Pleurotus ostreatus Acetyl-CoA hydrolase (PLEOSDRAFT_1088056) [A0A067PE80]

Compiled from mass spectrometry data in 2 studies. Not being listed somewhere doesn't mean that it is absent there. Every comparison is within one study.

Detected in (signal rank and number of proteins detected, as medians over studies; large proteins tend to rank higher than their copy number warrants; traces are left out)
• cultured cells	no. 390 of 3500 (2 studies, 310 to 460)

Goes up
• xylose only vs glucose only as carbon source [Pleurotus ostreatus mycelium grown in submerged culture]: 2.9-fold (n=2)
• 30% glucose/70% xylose vs glucose only as carbon source [Pleurotus ostreatus mycelium grown in submerged culture]: 1.8-fold (n=2)